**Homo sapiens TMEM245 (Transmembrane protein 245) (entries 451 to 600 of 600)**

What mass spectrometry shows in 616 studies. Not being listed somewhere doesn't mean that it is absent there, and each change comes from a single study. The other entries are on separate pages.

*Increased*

• narciclasine (24 h) vs DMSO — human HMC3 microglial cells — 1.5x (n=3)
• RSL3 vs vehicle (DMSO) — human HT-1080 fibrosarcoma cells — 1.3x (n=3)
• MERS-CoV infection (24 h) vs mock — human Huh7 hepatoma cells — 1.4x (n=3)
• replicative senescent vs proliferative, both ATP-supplemented — NP-40-insoluble fraction of human IMR90 lung fibroblasts — 1.7x (n=4)
• induced hepatocytes vs iPSCs, both control — induced hepatocytes differentiated from human iPSCs in culture vs human induced pluripotent stem cells — 2.3x (n=5)
• Ngn2-induced neurons (18 days) vs hiPSCs — human hiPSC-derived Ngn2-induced neurons vs human hiPSCs — 12x (n=2)
• day 2 vs day 0 of neuronal differentiation — H9 human embryonic stem cells differentiating into induced neurons by NGN2 induction — 1.4x (n=2)
• day 4 vs day 0 of neuronal differentiation — H9 human embryonic stem cells differentiating into induced neurons by NGN2 induction — 1.5x (n=2)
• day 6 vs day 0 of neuronal differentiation — H9 human embryonic stem cells differentiating into induced neurons by NGN2 induction — 1.9x (n=2)
• day 8 vs day 0 of neuronal differentiation — H9 human embryonic stem cells differentiating into induced neurons by NGN2 induction — 1.7x (n=2); this study has 2 more such comparisons
• 9 days of differentiation vs undifferentiated iPSCs — human iPSC-derived NGN2-induced glial-free excitatory neurons (igNeurons) differentiated from iPSCs — 2.1x (n=3)
• day 40 neurons vs undifferentiated iPSCs — human iPSC-derived NGN2-induced glial-free excitatory neurons (igNeurons) differentiated from iPSCs — 1.5x (n=3)
• ATG12 knockout vs wild type — human H9 embryonic stem cell-derived induced neurons at day 20 of differentiation — 1.6x (n=4)
• day 14 of neuronal induction vs undifferentiated iPSCs — human iPSC-derived cells carrying doxycycline-inducible NGN2, cultured feeder-free — 1.8x (n=3)
• day 60 vs day 5 of maturation, wild type — human iPSC-derived cardiomyocytes — 9.6x (n=3)
• day 60 vs day 5 of maturation, cTnC D65A mutant — human iPSC-derived cardiomyocytes — 11x (n=3)
• day 17 of differentiation vs day 0 — human induced pluripotent stem cells differentiated into keratinocytes in culture — 1.8x (n=5)
• day 7 of neuronal differentiation vs undifferentiated iPSCs — human KOLF2.1J iPSCs differentiated into neurons in culture — 2.6x (n=5)
• day 10 of neuronal differentiation vs undifferentiated iPSCs — human KOLF2.1J iPSCs differentiated into neurons in culture — 2.2x (n=5)
• day 14 of neuronal differentiation vs undifferentiated iPSCs — human KOLF2.1J iPSCs differentiated into neurons in culture — 2.4x (n=5)
• day 21 of neuronal differentiation vs undifferentiated iPSCs — human KOLF2.1J iPSCs differentiated into neurons in culture — 2.5x (n=5)
• day 28 of neuronal differentiation vs undifferentiated iPSCs — human KOLF2.1J iPSCs differentiated into neurons in culture — 2.8x (n=5)
• day 4 of differentiation vs day 0 iPSCs — human Ff-I01 iPSCs differentiated into hepatocyte-like cells in 2D culture — 1.9x (n=2)
• day 7 of differentiation vs day 0 iPSCs — human Ff-I01 iPSCs differentiated into hepatocyte-like cells in 2D culture — 2.3x (n=3)
• day 9 of differentiation vs day 0 iPSCs — human Ff-I01 iPSCs differentiated into hepatocyte-like cells in 2D culture — 2.5x (n=3)
• day 11 of differentiation vs day 0 iPSCs — human Ff-I01 iPSCs differentiated into hepatocyte-like cells in 2D culture — 4.2x (n=3); this study has 3 more such comparisons
• LIN28A shRNA knockdown vs scrambled shRNA — human imatinib-resistant ImR K562 cells transduced with shRNA — 1.5x (n=3)
• 50 µM forskolin (24 h) vs ethanol solvent control — human KGN granulosa tumor cells — 1.5x (n=3)
• differentiation day 4 (96 h) vs proliferating myoblasts (day -1) — immortalized human KM155C25 skeletal muscle satellite cells — 1.4x (n=3)
• day 15 of differentiation vs day 0, wild type — human LUHMES cells differentiated towards neurons in culture — 3.7x (n=3)
• CL1-5 cell line vs CL1-0 cell line — membrane proteins from human lung adenocarcinoma cell lines — 3.1x (n=3)
• doxycycline-induced expanded PABPN1 (Ala16) vs vehicle — cytosolic fraction of human MB135 myoblasts with inducible PABPN1 Ala16 — 1.7x (n=3)
• tamoxifen-resistant (TAMR) vs parental, both serum-starved and unstimulated — human MCF7 breast cancer cells — 1.7x (n=3)
• PLXNB2 siRNA knockdown vs control siRNA, both as clusters — human MDA-MB-231 breast cancer cells — 1.6x (n=3)
• palbociclib (7 days) vs DMSO, in serum-containing medium — human MDA-MB-231 breast cancer cells — 1.3x (n=2)
• palbociclib (7 days) vs DMSO, serum-free medium for the last 24 h — human MDA-MB-231 breast cancer cells — 1.3x (n=3)
• actinomycin D (18 h) vs untreated — human MDA-MB-231 breast cancer cells — 1.6x (n=5)
• MDA-MB-231 triple-negative breast cancer cells vs non-tumorigenic MCF-10A cells — human MDA-MB-231 breast cancer cells vs human MCF-10A breast epithelial cells — 1.8x (n=9)
• radioresistant vs parental (radiosensitive) — human MDA-MB-231 triple-negative breast cancer cells — 1.9x (n=3)
• RMC-7977 (168 h) vs DMSO — human PANC-1 pancreatic cancer cells — 1.7x (n=3)
• sotorasib (5 days) vs DMSO — human pancreatic ductal adenocarcinoma cells — 1.6x (n=3)
• day 59 duct-like organoids vs day 13 pancreatic progenitors — pancreatic cells differentiated in vitro from human embryonic stem cell line HUES8 — 1.8x (n=3)
• 500 nM brequinar (7 days) vs DMSO — human PaTu-8902 pancreatic cancer cells — 1.9x (n=3)
• 5 uM brequinar (7 days) vs DMSO — human PaTu-8902 pancreatic cancer cells — 2x (n=3)
• 5 uM brequinar (24 h) vs DMSO — human PaTu-8988T pancreatic cancer cells — 1.4x (n=3)
• day 8 vs day 0 of neuronal induction, 2D culture — human ReNcell neural stem cells differentiated into neurons — 2.1x (n=2)
• day 18 vs day 0 of neuronal induction, 2D culture — human ReNcell neural stem cells differentiated into neurons — 1.8x (n=2)
• day 3 vs day 0 of neuronal induction, 3D culture — human ReNcell neural stem cells differentiated into neurons — 1.4x (n=2)
• day 8 vs day 0 of neuronal induction, 3D culture — human ReNcell neural stem cells differentiated into neurons — 1.8x (n=2)
• day 18 vs day 0 of neuronal induction, 3D culture — human ReNcell neural stem cells differentiated into neurons — 2.4x (n=2)
• palbociclib alone (enlarged) vs palbociclib plus Torin1 for 6 days — human RPE1 cells arrested in G1 with palbociclib — 1.5x (n=3)
• long-term endurance training vs untrained, in women — vastus lateralis skeletal muscle of adult women — 1.4x (n=8)
• Semliki Forest virus infection vs mock — human THP-1 cells — 1.9x (n=4)
• CPSF6 knockdown vs non-silencing control, both at 37 °C — human U-2 OS osteosarcoma cells — 3x (n=4)
• CPSF6 knockdown vs non-silencing control, both at 32 °C — human U-2 OS osteosarcoma cells — 1.8x (n=4)

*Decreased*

• 22Rv1 prostate cancer cells vs benign RWPE-1 cells, both in MEM — human 22Rv1 prostate cancer cells vs human RWPE-1 benign prostate epithelial cells — 1.9x (n=3)
• gemcitabine (20 nM, 24 h) vs untreated — human A375 melanoma cells — 1.8x (n=3)
• EBV infection (2 days) vs uninfected — primary B cells isolated from human peripheral blood and cultured — 1.3x (n=3)
• hESC-macrophage engraftment vs no macrophages, day 3 — engineered cardiac microtissues from human embryonic stem cell-derived cardiomyocytes and fibroblasts — 2.8x (n=7)
• p62 knockdown vs control shRNA — cultured human cancer cells carrying mutant p53 R273H — 1.5x (n=2)
• doxycycline-induced EWSR1-ERG knockdown vs untreated — human EW-3 Ewing sarcoma cells with doxycycline-inducible EWSR1-ERG shRNA — 2.2x (n=3)
• invasive carcinoma vs FOXJ1-negative epithelium — laser-microdissected epithelial cells from human fallopian tube lesions and high-grade serous carcinoma — 1.8x (n=6)
• HNF4A DNA-binding domain deletion vs wild type, at day 9 — hepatic progenitor cells (day 9 of differentiation) derived from human embryonic stem cells — 1.6x (n=4)
• 25 µM mitragynine (24 h) vs DMSO vehicle — human HT-29 colorectal adenocarcinoma cells — 1.5x (n=5)
• lesional psoriasis skin vs healthy control skin — laser-microdissected inner epidermis (excluding stratum corneum) of human skin biopsies — 1.7x (n=8)
• passage 0 vs day 17 of differentiation — human induced pluripotent stem cells differentiated into keratinocytes in culture — 1.8x (n=5)
• basal-out suspension culture vs Matrigel culture, both in differentiation medium for 6 days — human jejunal enteroids derived from adult stem cells — 1.6x (n=4)
• apical-out suspension culture vs Matrigel culture, both in differentiation medium for 6 days — human jejunal enteroids derived from adult stem cells — 1.9x (n=4)
• day 34 vs day 22 of differentiation — kidney organoids differentiated from human induced pluripotent stem cells — 2.1x (n=3)
• MALAT1 knockdown vs negative control — human LM3 hepatocellular carcinoma cells — quantified only in control (n=3)
• lung tumor vs normal tumor-adjacent tissue — lung tissue of non-small cell lung cancer patients — 1.5x (n=25)
• doxycycline-induced EWSR1-FLI1 knockdown vs untreated — human POE Ewing sarcoma cells with doxycycline-inducible EWSR1-FLI1 shRNA — 1.6x (n=3)
• 48 h after enzymatic dissociation vs undissociated monolayer — human induced pluripotent stem cell-derived retinal pigment epithelium monolayers — 1.5x (n=3)
• CDS2 knockout vs control sgRNA — human SK-MEL-2 melanoma cells — 1.5x (n=4)
• reconditioning with whole blood vs decellularized — tissue-engineered human veins — 1.7x (n=15)
• TA shRNA knockdown vs wild type (10 days) — human WaGa Merkel cell carcinoma cells — 1.7x (n=3)

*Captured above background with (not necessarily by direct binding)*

• STA-181 probe vs DMSO — avidin pull-downs of clicked proteomes from human A549 cells — quantified only in probe (n=4)
• HA-SARS-CoV-2 NSP6 pull-down vs control pull-down — anti-HA pull-downs from human A549 cells expressing HA-tagged viral proteins — quantified only in SARS2 NSP6 (n=4)
• calnexin-HA pull-down vs untagged-cell pull-down, mock-infected — anti-HA pull-downs of ER-enriched post-mitochondrial fractions from human A549 cells — quantified only in CNX-HA mock (n=6)
• x-alk-IAA probe with UV vs DMSO vehicle — neutravidin pull-downs of clicked probe-labeled proteins from human epithelial cancer cells — 3.1x (n=4)
• x-alk-TA probe with UV vs without UV — neutravidin pull-downs of clicked probe-labeled proteins from human epithelial cancer cells — quantified only in x-alk-TA UV (n=4)
• FLAG-USP19 pull-down vs FLAG-MXRA8 pull-down — anti-FLAG pull-downs from human HEK293T cells — 12x (n=4)
• ER-tag anti-HA IP vs control-tag IP — human HEK293T cells expressing EMC3-mScarlet epitope-tag constructs — quantified only in ER IP (n=3)
• TurboID-TMEM120A vs TurboID-NES — streptavidin pull-downs from ER membrane fractions of human HEK293T cells treated with oleic acid — 6.1x (n=3)
• mEGFP-SEC22B pull-down vs mEGFP alone pull-down — GFP-Trap pull-downs from lentivirally transduced human HUVECs — quantified only in SEC22B-GFP (n=3)
• GFP-TSPN6 pull-down vs GFP alone — anti-GFP pull-downs from human MCF-7 cells overexpressing GFP-tagged proteins vs anti-GFP pull-downs from human MCF-7 cells overexpressing GFP — quantified only in GFP-TSPN6 (n=4)
• Ac4GalNAz-labelled pull-down vs vehicle (DMSO) pull-down — streptavidin pull-downs of newly synthesized extracellular matrix proteins from human NCI-H358 lung carcinoma cells grown in decellularized rat lung scaffolds — 2.6x (n=3)
• probe 2 vs Navtemadlin alone without probe — streptavidin-enriched proteins from human SJSA-1 cells photo-crosslinked with clickable probes — quantified only in Probe 2 (n=4)
• OB-b3 probe (1 µM) vs null probe (20 µM) — biotin-azide Neutravidin pull-downs of photo-crosslinked probe-labelled proteins from human SJSA-1 cells — quantified only in OB-b3 probe (n=4)
• OP-1 probe (10 µM) vs null probe (20 µM) — biotin-azide Neutravidin pull-downs of photo-crosslinked probe-labelled proteins from human SJSA-1 cells — quantified only in OP-1 probe (n=4)
• PP-2 probe (5 µM) vs null probe (20 µM) — biotin-azide Neutravidin pull-downs of photo-crosslinked probe-labelled proteins from human SJSA-1 cells — quantified only in PP-2 probe (n=4)
• OB-b3 probe vs parent compound OB-b alone — streptavidin-type (NeutrAvidin) enrichment of probe-labelled proteins from human SJSA-1 cells — quantified only in probe (n=4)
• probe PP-2 vs parent compound without probe — biotin-neutravidin enrichments of photo-crosslinked, clicked proteins from human SJSA-1 osteosarcoma cells — quantified only in probe (n=4)

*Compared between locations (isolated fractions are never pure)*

• primary adipocytes vs stromal vascular fraction — Homo sapiens — 2.7x higher (n=7)
• blood outgrowth endothelial cells vs umbilical vein endothelial cells, both untreated — Homo sapiens — 1.8x higher (n=3)
• density fraction 4 (endo-lysosomal-enriched EVs) vs fraction 1 (plasma membrane-enriched EVs) — extracellular vesicles isolated by density gradient from postmortem brain tissue of individuals with Alzheimer's disease — 3.4x higher (n=8)
• density fraction 7 (mitochondria-enriched EVs) vs fraction 4 (endo-lysosomal-enriched EVs) — extracellular vesicles isolated by density gradient from postmortem brain tissue of individuals with Alzheimer's disease — 2.2x higher (n=8)
• density fraction 8 vs fraction 1 — extracellular vesicles isolated by density gradient from postmortem brain tissue of individuals with Alzheimer's disease — 6.7x higher (n=5)
• membrane/organelle fraction vs cytosol, resting cells — Homo sapiens CD4+ T cells — 5.3x higher (n=3)
• isolated cerebral vessels vs bulk cortical tissue — cortical brain tissue of healthy adult humans — 3.4x higher (n=4)
• cultured fibroblasts vs cultured keratinocytes — Homo sapiens — 2.2x lower (n=5)
• fibroblastic foci vs IPF alveoli — laser-capture microdissected formalin-fixed lung tissue from humans — 3.3x lower (n=12)
• foreskin fibroblasts vs H9 embryonic stem cells — Homo sapiens — 1.4x higher (n=3)
• foreskin fibroblasts vs HS980 embryonic stem cells — Homo sapiens — 1.4x higher (n=3)
• nuclear vs cytoplasmic fraction, mock-infected — Homo sapiens foreskin fibroblasts — 1.8x higher (n=3)
• HBMEC/ciB vs hCMEC/D3 plasma membrane — Homo sapiens plasma membrane — 1.7x lower (n=3)
• microsomes vs cell lysate — human HEK293T cells expressing cleavable epitope-tagged REEP5 — 2.6x higher (n=3)
• microsomes vs cell lysate — human HEK293T cells expressing cleavable epitope-tagged SEC61b — 2.5x higher (n=3)
• hiPS cells vs HEK293 cells, both carrying inducible KRAB-dCas9 — Homo sapiens — 2.7x higher (n=3)
• liver sinusoidal endothelial cells vs hepatocytes — Homo sapiens — 2.6x lower (n=3)
• blood vessels vs alveoli — laser-microdissected formalin-fixed paraffin-embedded lung sections from people with idiopathic pulmonary fibrosis — 4.9x higher (n=3)
• MoVes vs small EVs — extracellular vesicles from human MDA-MB-231 breast cancer cells — 60x higher (n=3)
• nucleus vs cytosol — human neural stem cells — 1.6x higher (n=4)
• hSYN1::dTomato+ neurons vs SOX2::EGFP+ progenitors at day 40 — Homo sapiens — 1.7x lower (n=3)
• extruded nanovesicles vs whole cell lysate — Homo sapiens trophectoderm stem cells — 4.7x higher (n=5)
• whole adipose tissue vs stromal vascular fraction — Homo sapiens — 1.8x higher (n=7)

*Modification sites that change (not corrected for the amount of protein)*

• S12 and/or S16 phosphorylation (Q9H330): okadaic acid vs untreated — human retinal pigment epithelial cells — 1.6x higher (n=3)
• S15 phosphorylation (Q9H330): CRP-XL (10 µg/ml, 5 min) vs resting — washed blood platelets from healthy adult volunteers — 1.3x lower (n=5)
• S15 phosphorylation (Q9H330): MRTX1257 (24 h) vs DMSO — human MIA PaCa-2 pancreatic cancer cells — 1.5x lower (n=4)
• S15 phosphorylation (Q9H330): USP7 inhibitor (2 h) vs untreated — human retinal pigment epithelial cells — 1.3x lower (n=3)
• S15 phosphorylation (Q9H330): okadaic acid vs untreated — human retinal pigment epithelial cells — 1.4x lower (n=3)
• S30 phosphorylation (Q9H330): vvDD-IL2 vaccinia virus infection vs mock — human PANC-1 pancreatic carcinoma cells — 1.4x higher (n=4)
• S322 phosphorylation (Q9H330): cisplatin for 24 h vs untreated, V5-CT45 cells — human OVCAR5 ovarian cancer cells — 6.4x higher (n=4)
• S322 phosphorylation (Q9H330): DYRK1B-SFB overexpression (doxycycline, 36 h) vs DYRK1B control line — human RPE1 epithelial cells — 1.7x lower (n=2)
• S325 phosphorylation (Q9H330): MRTX1257 (24 h) vs DMSO — human NCI-H358 lung cancer cells — 1.4x lower (n=4)
• S325 phosphorylation (Q9H330): SCF (8 min) vs untreated — human skin-derived mast cells cultured from skin — quantified only in SCF 8 min (n=3)
• S325 phosphorylation (Q9H330): SCF (8 min) vs untreated — human skin-derived mast cells cultured from foreskin tissue — quantified only in SCF 8 min (n=3)
• S330 phosphorylation (Q9H330): cisplatin for 24 h vs untreated, V5-CT45 cells — human OVCAR5 ovarian cancer cells — 8.1x higher (n=4)
• S332 phosphorylation (Q9H330): 10% serum (10 min) vs untreated — human cardiac myocytes (HCM) in culture — 1.7x lower (n=4)
• S332 phosphorylation (Q9H330): cisplatin for 24 h vs untreated, V5 control cells — human OVCAR5 ovarian cancer cells — quantified only in V5 cisplatin 24h (n=4)
• S332 phosphorylation (Q9H330): cisplatin for 24 h vs untreated, V5-CT45 cells — human OVCAR5 ovarian cancer cells — quantified only in CT45 cisplatin 24h (n=4)
• S332 phosphorylation (Q9H330): USP7 inhibitor (2 h) vs untreated — human retinal pigment epithelial cells — 1.6x lower (n=3)
• S332 phosphorylation (Q9H330): USP7 inhibitor (4 h) vs untreated — human retinal pigment epithelial cells — 1.5x lower (n=2)
• S332 phosphorylation (Q9H330): okadaic acid vs untreated — human retinal pigment epithelial cells — 1.9x lower (n=3)
• S332 phosphorylation (Q9H330): SCF (30 min) vs untreated — human skin-derived mast cells cultured from skin — 2.7x lower (n=3)
• S332 phosphorylation (Q9H330): SCF (30 min) vs untreated — human skin-derived mast cells cultured from foreskin tissue — 2.7x lower (n=3)
• S877 phosphorylation (Q9H330): 10% serum (10 min) vs untreated — human cardiac myocytes (HCM) in culture — 4.2x lower (n=4)
• S877 phosphorylation (Q9H330): 10% serum (10 min) vs untreated — human HaCaT cells — 8.2x higher (n=4)
• T329 phosphorylation (Q9H330): 10% serum (10 min) vs untreated — human DLD-1 cells — 2x higher (n=4)
• T334 phosphorylation (Q9H330): 2 µM rosiglitazone vs solvent control — differentiated human SGBS adipocytes at day 12 — 1.6x higher (n=4)
• T334 phosphorylation (Q9H330): differentiated adipocytes (solvent) vs preadipocytes — differentiated human SGBS adipocytes at day 12 vs human SGBS preadipocytes — quantified only in solvent (n=4)
• T36 phosphorylation (Q9H330): 30 min anti-IgM stimulation vs unstimulated, both with DMSO solvent — human BL-2 Burkitt lymphoma cells — 2.2x lower (n=2)
• T36 phosphorylation (Q9H330): MRTX1257 (24 h) vs DMSO — human MIA PaCa-2 pancreatic cancer cells — 2.6x lower (n=4)
• T36 phosphorylation (Q9H330): cisplatin for 24 h vs untreated, V5-CT45 cells — human OVCAR5 ovarian cancer cells — 1.7x lower (n=4)
• T36 phosphorylation (Q9H330): vvDD-IL2 vaccinia virus infection vs mock — human PANC-1 pancreatic carcinoma cells — 1.7x lower (n=4)
• T36 phosphorylation (Q9H330): copanlisib (24 h) vs vehicle control (24 h) — human pancreatic ductal adenocarcinoma cells — 2.6x lower (n=3)
• T36 phosphorylation (Q9H330): DYRK1B-SFB overexpression (doxycycline, 36 h) vs DYRK1B control line — human RPE1 epithelial cells — 1.4x lower (n=2)
• T36 phosphorylation (Q9H330): DYRK1A(WT)-SFB overexpression vs parental — human RPE-1 retinal pigment epithelial cells — 1.8x lower (n=4)
• T36 phosphorylation (Q9H330): kinase-dead DYRK1A(K188R)-SFB vs wild-type DYRK1A-SFB overexpression — human RPE-1 retinal pigment epithelial cells — 2.2x higher (n=4)
• T36 phosphorylation (Q9H330): MRTX1257 (72 h) vs DMSO — human SW837 colorectal cancer cells — 1.5x lower (n=4)